## Toxoplasma gondii TGGT1_262620 – RNA recognition motif-containing protein

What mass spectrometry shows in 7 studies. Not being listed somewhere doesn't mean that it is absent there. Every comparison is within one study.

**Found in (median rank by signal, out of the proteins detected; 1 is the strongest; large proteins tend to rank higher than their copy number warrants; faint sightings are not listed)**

cultured cells; no. 43 of 2600 (1 study)
tachyzoites; no. 78 of 4400 (3 studies, 46 to 200)

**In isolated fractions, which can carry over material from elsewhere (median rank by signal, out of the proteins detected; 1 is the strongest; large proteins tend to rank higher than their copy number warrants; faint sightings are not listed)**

tachyzoites, cytoskeleton; no. 73 of 980 (1 study)
tachyzoites, vesicle-depleted supernatant; no. 56 of 510 (1 study)
tachyzoites, secreted proteins; no. 92 of 610 (1 study)

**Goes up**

cultured human cells; Toxoplasma gondii infection vs uninfected: quantified only in infected (n=6)